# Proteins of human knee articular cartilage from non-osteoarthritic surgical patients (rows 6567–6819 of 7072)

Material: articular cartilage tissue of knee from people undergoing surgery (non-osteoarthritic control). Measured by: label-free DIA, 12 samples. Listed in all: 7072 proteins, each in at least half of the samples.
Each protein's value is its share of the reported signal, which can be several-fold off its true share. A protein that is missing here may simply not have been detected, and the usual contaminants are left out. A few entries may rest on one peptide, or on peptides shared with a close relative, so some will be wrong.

rank	gene	description	abundance (ppm)	detected in
6567	ARHGAP27	Rho GTPase-activating protein 27	2	8/12
6568	FLCN	Folliculin	2	8/12
6569	SYAP1	Synapse-associated protein 1	2	11/12
6570	RBCK1	RanBP-type and C3HC4-type zinc finger-containing protein 1	2	12/12
6571	URM1	Ubiquitin-related modifier 1	2	10/12
6572	MPP7	MAGUK p55 subfamily member 7	2	7/12
6573	ZC3H11A	Zinc finger CCCH domain-containing protein 11A	2	11/12
6574	TUBGCP4	Gamma-tubulin complex component 4	2	10/12
6575	AMFR	E3 ubiquitin-protein ligase AMFR	2	8/12
6576	ST6GALNAC4	Alpha-N-acetyl-neuraminyl-2,3-beta-galactosyl-1,3-N-acetyl-galactosaminide alpha-2,6-sialyltransferase	2	10/12
6577	RICTOR	Rapamycin-insensitive companion of mTOR	2	11/12
6578	RBBP6	E3 ubiquitin-protein ligase RBBP6	2	6/12
6579	PRKD1	Serine/threonine-protein kinase D1	2	12/12
6580	SFRP2	Secreted frizzled-related protein 2	2	6/12
6581	POLG	DNA polymerase subunit gamma-1	2	8/12
6582	FLI1	Friend leukemia integration 1 transcription factor	1.9	8/12
6583	TCF25	Ribosome quality control complex subunit TCF25	1.9	9/12
6584	GPRC5C	G-protein coupled receptor family C group 5 member C	1.9	12/12
6585	IPO13	Importin-13	1.9	10/12
6586	RBM27	RNA-binding protein 27	1.9	10/12
6587	AVEN	Cell death regulator Aven	1.9	10/12
6588	ZC3H12A	Endoribonuclease ZC3H12A	1.9	6/12
6589	SLC27A5	Long-chain fatty acid transport protein 5	1.9	6/12
6590	FCGR3B	Low affinity immunoglobulin gamma Fc region receptor III-B	1.9	9/12
6591	PLCXD3	PI-PLC X domain-containing protein 3	1.9	6/12
6592	IFT140	Intraflagellar transport protein 140 homolog	1.9	11/12
6593	ARMC6	Armadillo repeat-containing protein 6	1.9	9/12
6594	PDZD8	PDZ domain-containing protein 8	1.9	11/12
6595	NT5DC3	5'-nucleotidase domain-containing protein 3	1.9	6/12
6596	STON2	Stonin-2	1.9	8/12
6597	CLIC3	Chloride intracellular channel protein 3	1.9	7/12
6598	ADCY3	Adenylate cyclase type 3	1.9	8/12
6599	TTPAL	Alpha-tocopherol transfer protein-like	1.9	11/12
6600	INTS8	Integrator complex subunit 8	1.9	8/12
6601	UBR2	E3 ubiquitin-protein ligase UBR2	1.9	10/12
6602	DDX55	ATP-dependent RNA helicase DDX55	1.9	6/12
6603	FUT4	Alpha-(1,3)-fucosyltransferase 4	1.9	6/12
6604	N4BP1	NEDD4-binding protein 1	1.9	9/12
6605	KEAP1	Kelch-like ECH-associated protein 1	1.9	8/12
6606	DNMBP	Dynamin-binding protein	1.9	8/12
6607	ATP9B	Probable phospholipid-transporting ATPase IIB	1.9	6/12
6608	QRSL1	Glutamyl-tRNA(Gln) amidotransferase subunit A, mitochondrial	1.9	10/12
6609	ACBD6	Acyl-CoA-binding domain-containing protein 6	1.9	12/12
6610	PDK4	[Pyruvate dehydrogenase (acetyl-transferring)] kinase isozyme 4, mitochondrial	1.9	7/12
6611	CRBN	Protein cereblon	1.9	11/12
6612	CXCL16	C-X-C motif chemokine 16	1.9	7/12
6613	JMJD6	Bifunctional arginine demethylase and lysyl-hydroxylase JMJD6	1.9	8/12
6614	NBEAL2	Neurobeachin-like protein 2	1.9	8/12
6615	ATG4C	Cysteine protease ATG4C	1.9	11/12
6616	MED15	Mediator of RNA polymerase II transcription subunit 15	1.8	7/12
6617	MED12	Mediator of RNA polymerase II transcription subunit 12	1.8	8/12
6618	WDR41	WD repeat-containing protein 41	1.8	10/12
6619	TMEM243	Transmembrane protein 243	1.8	6/12
6620	KDM2A	Lysine-specific demethylase 2A	1.8	10/12
6621	RBPMS	RNA-binding protein with multiple splicing	1.8	8/12
6622	IFT172	Intraflagellar transport protein 172 homolog	1.8	8/12
6623	SMTN	Smoothelin	1.8	6/12
6624	LLPH	Protein LLP homolog	1.8	8/12
6625	IGF1R	Insulin-like growth factor 1 receptor	1.8	8/12
6626	CIZ1	Cip1-interacting zinc finger protein	1.8	9/12
6627	DAB2IP	Disabled homolog 2-interacting protein	1.8	10/12
6628	LYRM4	LYR motif-containing protein 4	1.8	9/12
6629	PLCB4	1-phosphatidylinositol 4,5-bisphosphate phosphodiesterase beta-4	1.8	8/12
6630	NSMAF	Protein FAN	1.8	9/12
6631	TMEM126B	Complex I assembly factor TMEM126B, mitochondrial	1.8	8/12
6632	GATAD1	GATA zinc finger domain-containing protein 1	1.8	7/12
6633	NMRK1	Nicotinamide riboside kinase 1	1.8	11/12
6634	SFT2D1	Vesicle transport protein SFT2A	1.8	10/12
6635	NFKBIE	NF-kappa-B inhibitor epsilon	1.8	10/12
6636	BET1L	BET1-like protein	1.8	11/12
6637	PPFIBP2	Liprin-beta-2	1.8	11/12
6638	MIEN1	Migration and invasion enhancer 1	1.8	6/12
6639	TNIP2	TNFAIP3-interacting protein 2	1.8	6/12
6640	LRIG1	Leucine-rich repeats and immunoglobulin-like domains protein 1	1.8	11/12
6641	WWOX	WW domain-containing oxidoreductase	1.8	7/12
6642	TAF9	Transcription initiation factor TFIID subunit 9	1.8	8/12
6643	FADS3	Fatty acid desaturase 3	1.8	7/12
6644	SETD1A	Histone-lysine N-methyltransferase SETD1A	1.8	6/12
6645	SLC35A1	CMP-sialic acid transporter	1.8	6/12
6646	ITFG2	KICSTOR complex protein ITFG2	1.8	9/12
6647	KSR1	Kinase suppressor of Ras 1	1.8	6/12
6648	HTRA4	Serine protease HTRA4	1.8	7/12
6649	PEAK1	Inactive tyrosine-protein kinase PEAK1	1.8	9/12
6650	IGHV1-69-2	Immunoglobulin heavy variable 1-69-2	1.8	7/12
6651	HACL1	2-hydroxyacyl-CoA lyase 1	1.8	9/12
6652	PHRF1	PHD and RING finger domain-containing protein 1	1.8	6/12
6653	STXBP5	Syntaxin-binding protein 5	1.7	9/12
6654	PATZ1	POZ-, AT hook-, and zinc finger-containing protein 1	1.7	9/12
6655	ZCCHC8	Zinc finger CCHC domain-containing protein 8	1.7	11/12
6656	EXOC3L2	Exocyst complex component 3-like protein 2	1.7	9/12
6657	PRUNE2	Protein prune homolog 2	1.7	6/12
6658	THADA	tRNA (32-2'-O)-methyltransferase regulator THADA	1.7	8/12
6659	BTN3A2	Butyrophilin subfamily 3 member A2	1.7	6/12
6660	GPRIN3	G protein-regulated inducer of neurite outgrowth 3	1.7	7/12
6661	SMARCA4	SWI/SNF-related matrix-associated actin-dependent regulator of chromatin subfamily A member 4	1.7	7/12
6662	PAF1	RNA polymerase II-associated factor 1 homolog	1.7	10/12
6663	ZBTB4	Zinc finger and BTB domain-containing protein 4	1.7	7/12
6664	POLR3A	DNA-directed RNA polymerase III subunit RPC1	1.7	8/12
6665	RAB3A	Ras-related protein Rab-3A	1.7	8/12
6666	SETDB1	Histone-lysine N-methyltransferase SETDB1	1.7	8/12
6667	NSA2	Ribosome biogenesis protein NSA2 homolog	1.7	6/12
6668	MED16	Mediator of RNA polymerase II transcription subunit 16	1.7	6/12
6669	ZNRF2	E3 ubiquitin-protein ligase ZNRF2	1.7	8/12
6670	R3HCC1	R3H and coiled-coil domain-containing protein 1	1.7	9/12
6671	PTPRB	Receptor-type tyrosine-protein phosphatase beta	1.7	6/12
6672	TYROBP	TYRO protein tyrosine kinase-binding protein	1.7	6/12
6673	TRIM27	Zinc finger protein RFP	1.7	7/12
6674	EXOSC1	Exosome complex component CSL4	1.7	8/12
6675	NUDT4B	Diphosphoinositol polyphosphate phosphohydrolase NUDT4B	1.7	7/12
6676	LRCH3	DISP complex protein LRCH3	1.7	8/12
6677	ZFY/ZFX	Zinc finger Y-chromosomal protein	1.7	6/12
6678	EHMT2	Histone-lysine N-methyltransferase EHMT2	1.7	8/12
6679	BOC	Brother of CDO	1.7	11/12
6680	FBXO38	F-box only protein 38	1.7	7/12
6681	NBEAL1	Neurobeachin-like protein 1	1.7	6/12
6682	ANAPC2	Anaphase-promoting complex subunit 2	1.7	9/12
6683	HIF1AN	Hypoxia-inducible factor 1-alpha inhibitor	1.7	9/12
6684	PRXL2C	Peroxiredoxin-like 2C	1.7	8/12
6685	PCSK5	Proprotein convertase subtilisin/kexin type 5	1.7	6/12
6686	FBXW8	F-box/WD repeat-containing protein 8	1.7	8/12
6687	LDB1	LIM domain-binding protein 1	1.7	6/12
6688	TATDN3	Deoxyribonuclease TATDN3	1.7	11/12
6689	LDAF1	Lipid droplet assembly factor 1	1.7	8/12
6690	GDPGP1	GDP-D-glucose phosphorylase 1	1.6	6/12
6691	AFAP1	Actin filament-associated protein 1	1.6	11/12
6692	IMPA2	Inositol monophosphatase 2	1.6	6/12
6693	MAP3K3	Mitogen-activated protein kinase kinase kinase 3	1.6	8/12
6694	PEX19	Peroxisomal biogenesis factor 19	1.6	11/12
6695	TRPM4	Transient receptor potential cation channel subfamily M member 4	1.6	11/12
6696	TXLNG	Gamma-taxilin	1.6	6/12
6697	SCAI	Protein SCAI	1.6	7/12
6698	TSC1	Hamartin	1.6	9/12
6699	PBX1	Pre-B-cell leukemia transcription factor 1	1.6	9/12
6700	MADD	MAP kinase-activating death domain protein	1.6	6/12
6701	ITPRID2	Protein ITPRID2	1.6	8/12
6702	GATAD2B	Transcriptional repressor p66-beta	1.6	8/12
6703	YPEL5	Protein yippee-like 5	1.6	9/12
6704	MACO1	Macoilin	1.6	8/12
6705	INTS1	Integrator complex subunit 1	1.6	8/12
6706	MED17	Mediator of RNA polymerase II transcription subunit 17	1.6	7/12
6707	FBXW2	F-box/WD repeat-containing protein 2	1.6	8/12
6708	SH3BP4	SH3 domain-binding protein 4	1.6	8/12
6709	STARD3	StAR-related lipid transfer protein 3	1.6	7/12
6710	SCAF1	Splicing factor, arginine/serine-rich 19	1.6	9/12
6711	PDE3A	cGMP-inhibited 3',5'-cyclic phosphodiesterase 3A	1.6	6/12
6712	TSPAN2	Tetraspanin-2	1.6	7/12
6713	PDE8A	High affinity cAMP-specific and IBMX-insensitive 3',5'-cyclic phosphodiesterase 8A	1.6	11/12
6714	ANAPC10	Anaphase-promoting complex subunit 10	1.6	6/12
6715	MRPL12	Large ribosomal subunit protein bL12m	1.6	9/12
6716	TXNDC16	Thioredoxin domain-containing protein 16	1.5	9/12
6717	PMF1	Polyamine-modulated factor 1	1.5	8/12
6718	SMPD2	Sphingomyelin phosphodiesterase 2	1.5	6/12
6719	SH3GL2	Endophilin-A1	1.5	6/12
6720	SPHK2	Sphingosine kinase 2	1.5	8/12
6721	STAU2	Double-stranded RNA-binding protein Staufen homolog 2	1.5	10/12
6722	LRRC20	Leucine-rich repeat-containing protein 20	1.5	9/12
6723	DOHH	Deoxyhypusine hydroxylase	1.5	8/12
6724	USP16	Ubiquitin carboxyl-terminal hydrolase 16	1.5	8/12
6725	POLR1E	DNA-directed RNA polymerase I subunit RPA49	1.5	6/12
6726	GGACT	Gamma-glutamylaminecyclotransferase	1.5	6/12
6727	FAM171A1	Protein FAM171A1	1.5	6/12
6728	LAGE3	EKC/KEOPS complex subunit LAGE3	1.5	10/12
6729	LACC1	Purine nucleoside phosphorylase LACC1	1.5	6/12
6730	KPNA2	Importin subunit alpha-1	1.5	10/12
6731	WWP2	NEDD4-like E3 ubiquitin-protein ligase WWP2	1.5	6/12
6732	COA6	Cytochrome c oxidase assembly factor 6 homolog	1.5	6/12
6733	INTS14	Integrator complex subunit 14	1.5	7/12
6734	TMEM62	Transmembrane protein 62	1.5	7/12
6735	POLR2M	DNA-directed RNA polymerase II subunit GRINL1A	1.5	9/12
6736	CHDH	Choline dehydrogenase, mitochondrial	1.5	6/12
6737	RDH10	Retinol dehydrogenase 10	1.5	9/12
6738	TRIM38	E3 ubiquitin-protein ligase TRIM38	1.5	9/12
6739	ARHGEF15	Rho guanine nucleotide exchange factor 15	1.5	8/12
6740	KIF21A	Kinesin-like protein KIF21A	1.5	8/12
6741	ANKRD27	Ankyrin repeat domain-containing protein 27	1.5	7/12
6742	SMG1	Serine/threonine-protein kinase SMG1	1.5	8/12
6743	RSF1	Remodeling and spacing factor 1	1.5	10/12
6744	WDR6	tRNA (34-2'-O)-methyltransferase regulator WDR6	1.5	7/12
6745	TMEM177	Transmembrane protein 177	1.5	7/12
6746	SFSWAP	Splicing factor, suppressor of white-apricot homolog	1.5	9/12
6747	HECA	Headcase protein homolog	1.4	6/12
6748	OSMR	Oncostatin-M-specific receptor subunit beta	1.4	10/12
6749	RPUSD2	Pseudouridylate synthase RPUSD2	1.4	7/12
6750	EIF4E3	Eukaryotic translation initiation factor 4E type 3	1.4	7/12
6751	NOVA1	RNA-binding protein Nova-1	1.4	9/12
6752	PCMTD1	Protein-L-isoaspartate O-methyltransferase domain-containing protein 1	1.4	8/12
6753	TNFRSF6B	Tumor necrosis factor receptor superfamily member 6B	1.4	10/12
6754	TTC4	Tetratricopeptide repeat protein 4	1.4	7/12
6755	ATP8A1	Phospholipid-transporting ATPase IA	1.4	6/12
6756	RIN2	Ras and Rab interactor 2	1.4	8/12
6757	CNOT7	CCR4-NOT transcription complex subunit 7	1.4	8/12
6758	ISG20	Interferon-stimulated gene 20 kDa protein	1.4	11/12
6759	DNAJB12	DnaJ homolog subfamily B member 12	1.4	9/12
6760	JUND	Transcription factor JunD	1.4	10/12
6761	WDR59	GATOR2 complex protein WDR59	1.4	8/12
6762	MAU2	MAU2 chromatid cohesion factor homolog	1.4	8/12
6763	WAPL	Wings apart-like protein homolog	1.4	9/12
6764	SH2D4A	SH2 domain-containing protein 4A	1.4	10/12
6765	TELO2	Telomere length regulation protein TEL2 homolog	1.4	7/12
6766	MAFG	Transcription factor MafG	1.4	8/12
6767	HEATR6	HEAT repeat-containing protein 6	1.4	9/12
6768	PNPLA4	Patatin-like phospholipase domain-containing protein 4	1.4	8/12
6769	NEDD1	Protein NEDD1	1.4	10/12
6770	SZRD1	SUZ RNA-binding domain-containing	1.4	8/12
6771	COQ3	Ubiquinone biosynthesis O-methyltransferase, mitochondrial	1.4	7/12
6772	MED23	Mediator of RNA polymerase II transcription subunit 23	1.4	9/12
6773	ZC3H14	Zinc finger CCCH domain-containing protein 14	1.4	11/12
6774	CBX8	Chromobox protein homolog 8	1.4	6/12
6775	NFKBIA	NF-kappa-B inhibitor alpha	1.4	8/12
6776	NAA35	N-alpha-acetyltransferase 35, NatC auxiliary subunit	1.4	9/12
6777	IRAG2	Inositol 1,4,5-triphosphate receptor associated 2	1.4	6/12
6778	TRIM16	Tripartite motif-containing protein 16	1.3	8/12
6779	MAPK7	Mitogen-activated protein kinase 7	1.3	7/12
6780	FGD3	FYVE, RhoGEF and PH domain-containing protein 3	1.3	8/12
6781	PTAR1	Protein prenyltransferase alpha subunit repeat-containing protein 1	1.3	8/12
6782	DENND6A	Protein DENND6A	1.3	9/12
6783	MSL1	Male-specific lethal 1 homolog	1.3	9/12
6784	BOD1L1	Biorientation of chromosomes in cell division protein 1-like 1	1.3	7/12
6785	CLCN5	H(+)/Cl(-) exchange transporter 5	1.3	9/12
6786	FOXC1	Forkhead box protein C1	1.3	11/12
6787	FAM118A	Protein FAM118A	1.3	6/12
6788	C8orf33	UPF0488 protein C8orf33	1.3	7/12
6789	HPS6	BLOC-2 complex member HPS6	1.3	10/12
6790	SMC2	Structural maintenance of chromosomes protein 2	1.3	7/12
6791	CNK3/IPCEF1	CNK3/IPCEF1 fusion protein	1.3	8/12
6792	AMZ2	Archaemetzincin-2	1.3	9/12
6793	TIE1	Tyrosine-protein kinase receptor Tie-1	1.3	9/12
6794	CXXC1	CXXC-type zinc finger protein 1	1.3	8/12
6795	SEMA4C	Semaphorin-4C	1.3	7/12
6796	RNF181	E3 ubiquitin-protein ligase RNF181	1.3	10/12
6797	RBM33	RNA-binding protein 33	1.3	6/12
6798	RGL1	Ral guanine nucleotide dissociation stimulator-like 1	1.3	7/12
6799	SLFN11	Schlafen family member 11	1.3	8/12
6800	CLP1	Polyribonucleotide 5'-hydroxyl-kinase Clp1	1.3	6/12
6801	WASHC2C	WASH complex subunit 2C	1.3	6/12
6802	MGRN1	E3 ubiquitin-protein ligase MGRN1	1.3	6/12
6803	ZNF148	Zinc finger protein 148	1.3	9/12
6804	ABHD4	(Lyso)-N-acylphosphatidylethanolamine lipase	1.3	9/12
6805	SYNC	Syncoilin	1.3	8/12
6806	HCFC2	Host cell factor 2	1.3	9/12
6807	CENPV	Centromere protein V	1.3	8/12
6808	ARL10	ADP-ribosylation factor-like protein 10	1.2	6/12
6809	ATP5MC1/ATP5MC2/ATP5MC3	ATP synthase F(0) complex subunit C1, mitochondrial	1.2	9/12
6810	STK16	Serine/threonine-protein kinase 16	1.2	8/12
6811	GON7	EKC/KEOPS complex subunit GON7	1.2	7/12
6812	ABCG2	Broad substrate specificity ATP-binding cassette transporter ABCG2	1.2	9/12
6813	CIC	Protein capicua homolog	1.2	8/12
6814	AP5B1	AP-5 complex subunit beta-1	1.2	11/12
6815	SPEN	Msx2-interacting protein	1.2	8/12
6816	CASTOR1	Cytosolic arginine sensor for mTORC1 subunit 1	1.2	7/12
6817	SMYD3	Histone-lysine N-methyltransferase SMYD3	1.2	7/12
6818	PPM1H	Protein phosphatase 1H	1.2	10/12
6819	POP4	Ribonuclease P protein subunit p29	1.2	7/12